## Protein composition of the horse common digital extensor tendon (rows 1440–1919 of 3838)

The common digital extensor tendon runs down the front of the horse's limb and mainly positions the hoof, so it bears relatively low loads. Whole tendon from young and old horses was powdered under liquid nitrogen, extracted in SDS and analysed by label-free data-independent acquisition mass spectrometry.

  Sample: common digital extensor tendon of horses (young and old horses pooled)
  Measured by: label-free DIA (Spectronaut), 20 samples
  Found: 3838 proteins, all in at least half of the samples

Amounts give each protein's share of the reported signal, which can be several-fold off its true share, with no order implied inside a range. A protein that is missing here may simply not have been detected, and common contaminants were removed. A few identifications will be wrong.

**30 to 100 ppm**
gene	description
A0A9L0T8M5	Ribosomal protein L19
ACSF2	Medium-chain acyl-CoA ligase ACSF2, mitochondrial
ADPRS	ADP-ribosylserine hydrolase
ADSS1	Adenylosuccinate synthetase isozyme 1
AMDHD2	N-acetylglucosamine-6-phosphate deacetylase
ANGPTL5	Angiopoietin like 5
AP2M1	AP-2 complex subunit mu
ARL6IP6	ADP ribosylation factor like GTPase 6 interacting protein 6
ARL8A	ADP ribosylation factor like GTPase 8A
ASRGL1	Isoaspartyl peptidase/L-asparaginase
AXL	receptor protein-tyrosine kinase
BROX	BRO1 domain-containing protein BROX
BSG	Basigin
BTD	Biotinidase
C7	Complement C7
CDIPT	CDP-diacylglycerol--inositol 3-phosphatidyltransferase
CDO1	Cysteine dioxygenase
CELF1	CUGBP Elav-like family member 1
CFDP1	Craniofacial development protein 1
CHMP4B	Charged multivesicular body protein 4B
CLIC2	Chloride intracellular channel 2
CNBP	CCHC-type zinc finger nucleic acid binding protein
COPB1	Coatomer subunit beta
CPQ	Carboxypeptidase Q
CSDE1	Cold shock domain containing E1
CSK	Tyrosine-protein kinase
CTHRC1	Collagen triple helix repeat containing 1
CTNND1	Catenin delta 1
CYFIP1	Cytoplasmic FMR1-interacting protein
DCPS	m7GpppX diphosphatase
DDX19A	RNA helicase
DNAJC8	DnaJ heat shock protein family (Hsp40) member C8
DNPH1	2'-deoxynucleoside 5'-phosphate N-hydrolase 1
DUSP3	protein-serine/threonine phosphatase
EIF2S1	Eukaryotic translation initiation factor 2 subunit 1
EIF3J	Eukaryotic translation initiation factor 3 subunit J
EPHB2	receptor protein-tyrosine kinase
ERAP1	Endoplasmic reticulum aminopeptidase 1
FBLIM1	Filamin binding LIM protein 1
FKBP10	peptidylprolyl isomerase
FKBP4	peptidylprolyl isomerase
GALNS	N-acetylgalactosamine-6-sulfatase
GM2A	GM2 activator protein
GMFB	Glia maturation factor
GNA13	G protein subunit alpha 13
GNB4	G protein subunit beta 4
GNPDA2	Glucosamine-6-phosphate isomerase
GPC4	Glypican 4
GSTA4	glutathione transferase
GUK1	guanylate kinase
GYG1	glycogenin glucosyltransferase
HAGH	Hydroxyacylglutathione hydrolase, mitochondrial
HCFC1	Host cell factor C1
HNRNPA0	Heterogeneous nuclear ribonucleoprotein A0
HYOU1	Hypoxia up-regulated protein 1
IGHE	Immunoglobulin heavy constant epsilon
KHDRBS1	KH RNA binding domain containing, signal transduction associated 1
KTN1	Kinectin 1
LOC100051778	Large ribosomal subunit protein eL21
LOC100053583	Prealbumin-like fold domain-containing protein
LOC100067916	NmrA-like domain-containing protein
LOC100146514	NADP-dependent oxidoreductase domain-containing protein
LOC102150150	Ig-like domain-containing protein
LRPAP1	LDL receptor related protein associated protein 1
LYPLA1	Acyl-protein thioesterase 1
MAGOH	Mago homolog, exon junction complex subunit
MAOB	Amine oxidase
MAT2B	Methionine adenosyltransferase 2 subunit beta
MOB1B	MOB kinase activator 1B
MTCH2	Mitochondrial carrier 2
NAGK	N-acetyl-D-glucosamine kinase
NAXD	ATP-dependent (S)-NAD(P)H-hydrate dehydratase
NDRG2	Protein NDRG2
NDUFA12	NADH dehydrogenase [ubiquinone] 1 alpha subcomplex subunit 12
NDUFB11	NADH dehydrogenase [ubiquinone] 1 beta subcomplex subunit 11, mitochondrial
NDUFB9	NADH dehydrogenase [ubiquinone] 1 beta subcomplex subunit 9
NIPSNAP2	Nipsnap homolog 2
NPLOC4	NPL4 homolog, ubiquitin recognition factor
NQO1	NAD(P)H dehydrogenase [quinone] 1
NUDT2	Bis(5'-nucleosyl)-tetraphosphatase [asymmetrical]
PAIP1	Poly(A) binding protein interacting protein 1
PALM	Paralemmin-1
PAWR	Pro-apoptotic WT1 regulator
PCOLCE2	Procollagen C-endopeptidase enhancer 2
PCYOX1	Prenylcysteine oxidase 1
PDIA5	protein disulfide-isomerase
PEF1	Peflin
PGAM5	Serine/threonine-protein phosphatase PGAM5, mitochondrial
PMPCA	Alpha-MPP
POGLUT1	Protein O-glucosyltransferase 1
POR	NADPH--cytochrome P450 reductase
PPAT	Amidophosphoribosyltransferase
PPM1A	Protein phosphatase 1A
PRKACA	cAMP-dependent protein kinase catalytic subunit alpha
PRKAG1	5'-AMP-activated protein kinase subunit gamma-1
PRKAR2B	Protein kinase cAMP-dependent type II regulatory subunit beta
PROS1	Vitamin K-dependent protein S
PRPF38B	Pre-mRNA processing factor 38B
PSAP	Prosaposin
PSIP1	PC4 and SFRS1-interacting protein
PSMA2	Proteasome subunit alpha type
PSMB3	Proteasome subunit beta
PSMD11	26S proteasome non-ATPase regulatory subunit 11
PSMD12	Proteasome 26S subunit, non-ATPase 12
PSMD2	26S proteasome non-ATPase regulatory subunit 2
PSMD9	26S proteasome non-ATPase regulatory subunit 9
PYCR3	Pyrroline-5-carboxylate reductase
RAB4A	Ras-related protein Rab-4
RAI14	Retinoic acid induced 14
RARS1	Arginine--tRNA ligase, cytoplasmic
RECQL	ATP-dependent DNA helicase
RHOG	Ras homolog family member G
RNASE4	Ribonuclease 4
RNASEK	Chromosome 17 open reading frame 49
RNPEP	Arginyl aminopeptidase
RPA1	Replication protein A subunit
RPL26	Large ribosomal subunit protein uL24
SAE1	SUMO1 activating enzyme subunit 1
SARS1	serine--tRNA ligase
SEC23A	Protein transport protein SEC23
SERPINA5	Serpin family A member 5
SETD7	Histone-lysine N-methyltransferase SETD7
SF1	Splicing factor 1
SF3A1	Splicing factor 3a subunit 1
SF3A3	Splicing factor 3a subunit 3
SLC44A1	Choline transporter-like protein
SLK	non-specific serine/threonine protein kinase
SMAD2	Mothers against decapentaplegic homolog
SMC3	Structural maintenance of chromosomes protein
SMOC1	SPARC related modular calcium binding 1
SNRPA	U1 small nuclear ribonucleoprotein A
SNX18	Sorting nexin
SRM	Spermidine synthase
SSC5D	Scavenger receptor cysteine rich family member with 5 domains
STK24	non-specific serine/threonine protein kinase
TBCC	Tubulin folding cofactor C
THOP1	Thimet oligopeptidase
TJP2	Tight junction protein 2
TMX4	Thioredoxin related transmembrane protein 4
TOMM70	Translocase of outer mitochondrial membrane 70
TUBB2B	Tubulin beta chain
VASP	Vasodilator stimulated phosphoprotein
YES1	Tyrosine-protein kinase
YKT6	YKT6 v-SNARE homolog

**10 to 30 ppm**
symbol	protein
A0A3Q2HY39	Ig-like domain-containing protein
A0A3Q2IAA5	Cytochrome c oxidase subunit 6C
A0A9L0S3I7	Interferon induced protein with tetratricopeptide repeats 5
ACLY	ATP-citrate synthase
ACO1	Cytoplasmic aconitate hydratase
ACOT9	Acyl-CoA thioesterase 9
ACSM3	medium-chain acyl-CoA ligase
ADAM10	Disintegrin and metalloproteinase domain-containing protein 10
ADI1	Acireductone dioxygenase
ADSS2	Adenylosuccinate synthetase isozyme 2
AFG3L2	AFG3 like matrix AAA peptidase subunit 2
ALAD	Delta-aminolevulinic acid dehydratase
ALCAM	CD166 antigen
ANGPTL2	Angiopoietin like 2
ANKFY1	Ankyrin repeat and FYVE domain containing 1
ANO6	Anoctamin
AP3S1	Adaptor related protein complex 3 subunit sigma 1
APEH	Acylamino-acid-releasing enzyme
APOA2	Apolipoprotein A-II
ARFIP1	ADP ribosylation factor interacting protein 1
ARMC1	Armadillo repeat-containing protein 1
ASS1	Argininosuccinate synthase
ATG3	Ubiquitin-like-conjugating enzyme ATG3
ATP2B1	Calcium-transporting ATPase
ATP5IF1	ATPase inhibitor, mitochondrial
ATP6V0D1	ATPase H+ transporting V0 subunit d1
BASP1	Brain abundant membrane attached signal protein 1
BCL2L13	BCL2 like 13
BTF3L4	Transcription factor BTF3
C11orf68	Chromosome 11 open reading frame 68
C1QB	Adiponectin A
C1QC	Adiponectin B
C6	Complement component C6
C7H11orf54	Chromosome 7 C11orf54 homolog
CACYBP	Calcyclin-binding protein
CADM1	Cell adhesion molecule 1
CAMK2D	Calcium/calmodulin-dependent protein kinase type II subunit delta
CAPRIN1	Cell cycle associated protein 1
CARD19	Caspase recruitment domain family member 19
CASTOR1	Cytosolic arginine sensor for mTORC1 subunit 1
CBFB	Core-binding factor subunit beta
CCDC22	Coiled-coil domain-containing protein 22
CCS	Superoxide dismutase copper chaperone
CCT2	T-complex protein 1 subunit beta
CD2AP	CD2 associated protein
CD63	Tetraspanin
CDC37	Hsp90 co-chaperone Cdc37
CDH11	Cadherin 11
CDKN2C	Cyclin dependent kinase inhibitor 2C
CEPT1	Choline/ethanolaminephosphotransferase 1
CFP	Complement factor properdin
CHMP1A	Charged multivesicular body protein 1a
CHMP3	Charged multivesicular body protein 3
CIAPIN1	Anamorsin
CISD1	CDGSH iron sulfur domain 1
CLDN5	Claudin
CLINT1	Clathrin interactor 1
CLK2	Secretory carrier-associated membrane protein
CLPP	ATP-dependent Clp protease proteolytic subunit
CMAS	N-acylneuraminate cytidylyltransferase
CMTM3	CKLF like MARVEL transmembrane domain containing 3
CNP	2',3'-cyclic-nucleotide 3'-phosphodiesterase
COL11A2	Collagen type XI alpha 2 chain
COL4A5	Collagen type IV alpha 5 chain
COLEC12	Collectin-12
COMMD5	COMM domain-containing protein 5
COMT	catechol O-methyltransferase
COPS2	COP9 signalosome complex subunit 2
COPS4	COP9 signalosome complex subunit 4
COPZ2	Coatomer subunit zeta
CORO1A	Coronin
CPN2	Carboxypeptidase N subunit 2
CPOX	coproporphyrinogen oxidase
CPSF7	Cleavage and polyadenylation specific factor 7
CST6	Cystatin E/M
CUTA	CutA divalent cation tolerance homolog
CYBRD1	Plasma membrane ascorbate-dependent reductase CYBRD1
CYCS	Cytochrome c
DENND10	DENN domain containing 10
DENR	Density-regulated protein
DHX15	RNA helicase
DIABLO	Direct IAP-binding protein with low pI
DKK3	Dickkopf WNT signaling pathway inhibitor 3
DLG1	Discs large MAGUK scaffold protein 1
DNAJB2	DnaJ heat shock protein family (Hsp40) member B2
DNAJB4	DnaJ heat shock protein family (Hsp40) member B4
DNAJC11	DnaJ heat shock protein family (Hsp40) member C11
DNM1	dynamin GTPase
DOCK9	Dedicator of cytokinesis 9
DPYSL4	Dihydropyrimidinase like 4
DYNC1LI1	Dynein light intermediate chain
ECHDC2	Enoyl-CoA hydratase domain containing 2
EDF1	Endothelial differentiation related factor 1
EEF1E1	Eukaryotic translation elongation factor 1 epsilon 1
EIF1B	Eukaryotic translation initiation factor 1B
EIF2A	Eukaryotic translation initiation factor 2A
EIF3M	Eukaryotic translation initiation factor 3 subunit M
EIF4EBP1	Eukaryotic translation initiation factor 4E binding protein 1
EIF4G1	Eukaryotic translation initiation factor 4 gamma 1
EML2	EMAP like 2
EPRS1	Glutamyl-prolyl-tRNA synthetase 1
ERLIN1	Erlin
EXOC3	Exocyst complex component 3
F6Z4A7	Ig-like domain-containing protein
FCER1G	High affinity immunoglobulin epsilon receptor subunit gamma
FCGRT	IgG receptor FcRn large subunit p51
FECH	Ferrochelatase
FHL2	Four and a half LIM domains 2
FKBP5	peptidylprolyl isomerase
FLII	FLII actin remodeling protein
FRZB	Secreted frizzled-related protein 3
FSTL1	Follistatin-related protein 1
GALK1	Galactokinase 1
GAR1	H/ACA ribonucleoprotein complex subunit
GFER	Sulfhydryl oxidase
GFUS	GDP-L-fucose synthase
GLS	glutaminase
GLYR1	Cytokine-like nuclear factor N-PAC
GMFG	Glia maturation factor
GMPS	GMP synthase (glutamine-hydrolyzing)
GNA11	Guanine nucleotide-binding protein subunit alpha-11
GNL1	Guanine nucleotide-binding protein-like 1
GPHN	Gephyrin
GPM6A	Neuronal membrane glycoprotein M6-a
GPS1	G protein pathway suppressor 1
HDDC3	Guanosine-3',5'-bis(diphosphate) 3'-pyrophosphohydrolase MESH1
HIBCH	3-hydroxyisobutyryl-CoA hydrolase
HIKESHI	Protein Hikeshi
HINT2	Histidine triad nucleotide binding protein 2
HIP1	Huntingtin interacting protein 1
HMOX2	heme oxygenase (biliverdin-producing)
HPCA	Neuron-specific calcium-binding protein hippocalcin
HS1BP3	HCLS1 binding protein 3
HSD17B11	Estradiol 17-beta-dehydrogenase 11
HSD17B4	Hydroxysteroid 17-beta dehydrogenase 4
HSD17B8	Hydroxysteroid 17-beta dehydrogenase 8
IARS1	isoleucine--tRNA ligase
ICAM1	Intercellular adhesion molecule 1
IDH2	Isocitrate dehydrogenase
IDI1	isopentenyl-diphosphate Delta-isomerase
IGFALS	Insulin like growth factor binding protein acid labile subunit
IL33	Interleukin-33
ISOC2	Isochorismatase domain-containing protein 2
ITGB5	Integrin beta
IVD	Isovaleryl-CoA dehydrogenase, mitochondrial
JAM3	Junctional adhesion molecule 3
KYAT3	Kynurenine--oxoglutarate transaminase 3
LANCL2	LanC like glutathione S-transferase 2
LCN2	Lipocalin 2
LETM1	Mitochondrial proton/calcium exchanger protein
LNPK	Endoplasmic reticulum junction formation protein lunapark
LOC100061707	Ig-like domain-containing protein
LOC100073089	Ectonucleotide pyrophosphatase/phosphodiesterase family member 3
LOC111767503	Tumor protein D52
LONP1	Lon protease homolog, mitochondrial
LPAR1	Lysophosphatidic acid receptor 1
LRRC17	Leucine rich repeat containing 17
LRRN4CL	LRRN4 C-terminal like
LUC7L2	LUC7 like 2, pre-mRNA splicing factor
LZIC	Leucine zipper and CTNNBIP1 domain containing
M6PR	Mannose-6-phosphate receptor, cation dependent
MACROD1	Mono-ADP ribosylhydrolase 1
MAP1S	Microtubule associated protein 1S
MAP2K1	Dual specificity mitogen-activated protein kinase kinase 1
MAPK1	Mitogen-activated protein kinase
ME2	Malic enzyme
MGAM	Maltase-glucoamylase
MICOS13	MICOS complex subunit MIC13
MINDY1	Ubiquitin carboxyl-terminal hydrolase
MOB2	MOB kinase activator 2
MOB4	MOB-like protein phocein
MPZ	Myelin protein P0
MTX2	Metaxin 2
MXRA8	Matrix remodeling-associated protein 8
MYO1B	Myosin IB
NAA50	N-alpha-acetyltransferase 50
NAE1	NEDD8-activating enzyme E1 regulatory subunit
NAMPT	Nicotinamide phosphoribosyltransferase
NAPG	Gamma-soluble NSF attachment protein
NDUFA10	NADH dehydrogenase [ubiquinone] 1 alpha subcomplex subunit 10, mitochondrial
NDUFAB1	Acyl carrier protein
NDUFS4	NADH dehydrogenase [ubiquinone] iron-sulfur protein 4, mitochondrial
NDUFV3	NADH:ubiquinone oxidoreductase subunit V3
NEDD8	Ubiquitin-like protein NEDD8
NENF	Neudesin neurotrophic factor
NFIB	Nuclear factor 1
NFIC	Nuclear factor 1
NFYB	Nuclear transcription factor Y subunit beta
NHP2	Ribonucloprotein
NIF3L1	NIF3-like protein 1
NME4	Nucleoside diphosphate kinase
NMRAL1	NmrA-like family domain-containing protein 1
NNT	proton-translocating NAD(P)(+) transhydrogenase
NRF1	Nuclear respiratory factor 1
NUCB1	Nucleobindin-1
NUCB2	Nucleobindin 2
NUDT21	Cleavage and polyadenylation specificity factor subunit 5
NUDT3	diphosphoinositol-polyphosphate diphosphatase
NUMA1	Nuclear mitotic apparatus protein 1
NUP205	Nucleoporin 205
OAF	Out at first protein homolog
OCIAD1	OCIA domain-containing protein 1
OLA1	Obg-like ATPase 1
OSBP	Oxysterol binding protein
OSTC	Oligosaccharyltransferase complex subunit
OTUB1	ubiquitinyl hydrolase 1
OXSR1	Serine/threonine-protein kinase OSR1
PABPC4	Polyadenylate-binding protein
PAM	Peptidylglycine alpha-amidating monooxygenase
PBDC1	Polysaccharide biosynthesis domain containing 1
PCNP	PEST proteolytic signal-containing nuclear protein
PCP4L1	Purkinje cell protein 4 like 1
PCYT1B	choline-phosphate cytidylyltransferase
PDCD5	Programmed cell death 5
PDE6D	Retinal rod rhodopsin-sensitive cGMP 3',5'-cyclic phosphodiesterase subunit delta
PDPR	Pyruvate dehydrogenase phosphatase regulatory subunit
PFAS	phosphoribosylformylglycinamidine synthase
PGK2	Phosphoglycerate kinase 2
PGM2L1	Phosphoglucomutase 2 like 1
PICALM	Phosphatidylinositol binding clathrin assembly protein
PIN1	Peptidyl-prolyl cis-trans isomerase
PIR	Pirin
PLAA	Phospholipase A2 activating protein
PLPBP	Pyridoxal phosphate homeostasis protein
PMM2	Phosphomannomutase
PPID	peptidylprolyl isomerase
PPIH	Peptidyl-prolyl cis-trans isomerase
PPM1B	protein-serine/threonine phosphatase
PPME1	Protein phosphatase methylesterase 1
PPP1CC	Serine/threonine-protein phosphatase
PPP1R2	Protein phosphatase inhibitor 2
PRAF2	PRA1 family protein
PRDX4	thioredoxin-dependent peroxiredoxin
PRKACB	cAMP-dependent protein kinase catalytic subunit beta
PROC	Vitamin K-dependent protein C
PRPS2	Ribose-phosphate pyrophosphokinase 2
PRRX1	Paired related homeobox 1
PSMB5	Proteasome subunit beta
PSMB7	Proteasome subunit beta
PSMB8	Proteasome subunit beta
PSMB9	Proteasome subunit beta
PSMC4	26S proteasome regulatory subunit 6B
PTBP3	Polypyrimidine tract binding protein 3
PTGR2	Prostaglandin reductase 2
PTK2	Focal adhesion kinase 1
PTP4A2	Protein tyrosine phosphatase 4A2
PTPRG	protein-tyrosine-phosphatase
PURB	Purine rich element binding protein B
PXN	Paxillin
PYCARD	PYD and CARD domain containing
PYGM	Alpha-1,4 glucan phosphorylase
QARS1	glutamine--tRNA ligase
RAB1A	Ras-related protein Rab-1A
RAB31	RAB31, member RAS onco family
RAB8B	Ras-related protein Rab-8B
RAD23A	UV excision repair protein RAD23
RBBP9	RB binding protein 9, serine hydrolase
RBM14	RNA binding motif protein 14
RBMS3	RNA binding motif single stranded interacting protein 3
RBPMS	RNA binding protein, mRNA processing factor
RET	Ret proto-onco
REXO2	RNA exonuclease 2
RGS3	Regulator of G protein signaling 3
RHOB	Ras homolog family member B
RNF114	RING-type E3 ubiquitin transferase
RNMT	mRNA cap guanine-N7 methyltransferase
RO60	Ro60, Y RNA binding protein
RPA3	Replication protein A3
RPL15	Ribosomal protein L15
RPL35	Large ribosomal subunit protein uL29
RPL7	Large ribosomal subunit protein uL30
RPS6KA3	Ribosomal protein S6 kinase
RRAGB	Ras-related GTP-binding protein
RRAGC	Ras-related GTP-binding protein
SACM1L	Phosphatidylinositol-3-phosphatase SAC1
SCPEP1	Carboxypeptidase
SDC2	Syndecan
SERPINE2	Serpin family E member 2
SGTA	Small glutamine rich tetratricopeptide repeat co-chaperone alpha
SHMT1	Serine hydroxymethyltransferase
SLC12A4	Solute carrier family 12 member 4
SLC25A11	Mitochondrial 2-oxoglutarate/malate carrier protein
SLC25A4	ADP/ATP translocase
SLC44A2	Choline transporter-like protein
SMARCC2	SWI/SNF related, matrix associated, actin dependent regulator of chromatin subfamily c member 2
SMC1A	Structural maintenance of chromosomes protein
SMOC2	SPARC related modular calcium binding 2
SMU1	WD40 repeat-containing protein SMU1
SNAP23	Synaptosomal-associated protein
SNX12	Sorting nexin 12
SNX27	Sorting nexin 27
SNX4	Sorting nexin 4
SNX6	Sorting nexin
SORBS3	Sorbin and SH3 domain containing 3
SRSF10	Serine and arginine rich splicing factor 10
SRSF5	Serine and arginine rich splicing factor 5
SRSF6	Serine and arginine rich splicing factor 6
SRSF9	Serine and arginine rich splicing factor 9
STAT5B	Signal transducer and activator of transcription
SUN1	Sad1 and UNC84 domain containing 1
SURF4	Surfeit locus protein 4
SYNPO	Synaptopodin
TAX1BP3	Tax1-binding protein 3
TCN2	Transcobalamin-2
TECR	very-long-chain enoyl-CoA reductase
TIA1	TIA1 cytotoxic granule associated RNA binding protein
TIAL1	TIA1 cytotoxic granule associated RNA binding protein like 1
TIMP1	Metalloproteinase inhibitor 1
TIMP3	Metalloproteinase inhibitor 3
TLN2	Talin 2
TM9SF3	Transmembrane 9 superfamily member
TMBIM1	Transmembrane BAX inhibitor motif containing 1
TMED2	Transmembrane p24 trafficking protein 2
TMOD2	Tropomodulin 2
TNPO1	Transportin 1
TOMM40	Mitochondrial import receptor subunit TOM40 homolog
TRIM47	Tripartite motif containing 47
TUBB3	Tubulin beta chain
TXNDC12	Thioredoxin domain-containing protein 12
TXNL1	Thioredoxin like 1
UBA2	SUMO-activating enzyme subunit 2
UBA6	E1 ubiquitin-activating enzyme
UBE2E2	Ubiquitin conjugating enzyme E2 E2
UBTF	Upstream binding transcription factor
UBXN1	UBX domain protein 1
UNC45A	Unc-45 myosin chaperone A
UPF1	UPF1 RNA helicase and ATPase
VBP1	Prefoldin subunit 3
VNN1	Pantetheinase
VPS26B	VPS26 retromer complex component B
VTA1	Vesicle trafficking 1
VWA1	von Willebrand factor A domain containing 1
VWA5A	von Willebrand factor A domain containing 5A
WBP11	WW domain binding protein 11
XRCC5	X-ray repair cross complementing 5
YBX3	Y-box binding protein 3